## Escherichia coli yeaY, Uncharacterized lipoprotein YeaY

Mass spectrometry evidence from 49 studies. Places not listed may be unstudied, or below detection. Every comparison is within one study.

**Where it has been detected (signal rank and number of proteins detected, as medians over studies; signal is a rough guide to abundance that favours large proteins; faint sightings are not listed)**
  adhered cells  #600 of 1000 (1 study)
  cultured cells  #900 of 1900 (34 studies, middle half 770 to 1100)
  cultured cells (Escherichia coli with Escherichia phage hildybeyeler)  #1000 of 2400 (1 study)
  biofilm  #1000 of 2100 (2 studies, 830 to 1200)
  cultured cells (Escherichia coli with Escherichia virus T7)  #1800 of 2700 (1 study)

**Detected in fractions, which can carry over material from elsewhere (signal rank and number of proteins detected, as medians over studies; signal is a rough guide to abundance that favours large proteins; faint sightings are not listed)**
  cultured cells, outer membrane vesicles  #56 of 210 (1 study)
  cultured cells, membrane vesicles, gradient fraction 10  #210 of 1100 (1 study)
  cultured cells, extracellular vesicles  #160 of 580 (1 study)
  cultured cells, membrane vesicles  #270 of 1500 (1 study)
  cultured cells, membrane vesicles, gradient fraction 8  #340 of 2000 (1 study)
  cultured cells, membranes  #350 of 1600 (2 studies, 110 to 580)
  cultured cells, membrane vesicles, gradient fraction 7  #460 of 2000 (1 study)
  cultured cells, membrane vesicles, gradient fraction 11  #470 of 1900 (1 study)
  cultured cells, insoluble fraction  #530 of 2100 (1 study)

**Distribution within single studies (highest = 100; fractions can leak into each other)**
  fractions of cultured cells: membrane vesicles 100, membrane vesicles, gradient fraction 8 96, membrane vesicles, gradient fraction 10 95, membrane vesicles, gradient fraction 7 67, down to membrane vesicles, gradient fraction 2 9
  fractions of cultured cells: Tris/SDS-soluble fraction 100, Tris/Triton X-100-soluble fraction 76

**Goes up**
  Escherichia coli W3110 Δrha cells carrying a rhamnose-inducible expression vector, grown in LB; periplasmic hGH production (DsbA signal peptide) vs empty vector: 2.4-fold (n=3)
  Escherichia coli clinical strain MS14384 cells; human serum vs RPMI medium, 2 h: 1.6-fold (n=6)
  extraintestinal pathogenic Escherichia coli strain UTI89 grown in LB to mid-log phase; miaA deletion vs wild type: 1.5-fold (n=3)
  Escherichia coli K-12 MG1655 cells grown in Gutnick minimal medium and nitrogen-starved for 24 h; sdsR deletion vs wild type: 1.4-fold (n=3)
  Escherichia coli K-12 MG1655 cells grown in Gutnick minimal medium and nitrogen-starved for 24 h; hfq deletion vs wild type: 5.4-fold (n=3)

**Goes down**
  uropathogenic Escherichia coli CFT073 cells grown in MOPS glucose minimal medium; aerobic vs anaerobic growth, wild type: 1.6-fold (n=3)
  Escherichia coli K-12 cultures; reduced CM-AMP1 (sub-lethal) vs untreated: 4.9-fold (n=5)
  Escherichia coli ATCC 25922 grown to early stationary phase in Mueller-Hinton broth; nitroxoline-resistant mutant M7 vs wild type: 2.5-fold (n=4)
  Escherichia coli ATCC 25922 grown to early stationary phase in Mueller-Hinton broth; nitroxoline-resistant mutant M10 vs wild type: 3-fold (n=4)
  Escherichia coli K-12 MG1655 cultures; 5x rnpA49 amplification vs rnpA49 parent, both at 40 C: 1.7-fold (n=2)
  Escherichia coli ATCC 25922 cells grown in LB to early stationary phase; corramycin (0.125x MIC) vs DMSO: 2.1-fold (n=4)
  engineered formatotrophic Escherichia coli K4 strains; evolved K4Me2 vs K4e parental strain: 1.5-fold (n=3)
  Escherichia coli BW25113 cells grown in Mueller Hinton broth, stationary phase; tolC ybjP double deletion vs wild type, stationary phase: 1.6-fold (n=3)
  engineered E. coli strain MX203 cultures; 0.5 mM IPTG vs no IPTG, phaB plasmid: 1.5-fold (n=3)

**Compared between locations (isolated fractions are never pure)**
  Escherichia coli K-12 MG1655 cells grown in LB to early stationary phase; Tris/Triton X-100-soluble fraction vs Tris-soluble fraction: quantified only in Triton-soluble (n=3)
  Escherichia coli K-12 MG1655 cells grown in LB to early stationary phase; Tris/SDS-soluble fraction vs Tris-soluble fraction: quantified only in SDS-soluble (n=3)
  Escherichia coli cultured cells; outer membrane vesicles vs parent whole bacteria: quantified only in OMVs (n=3)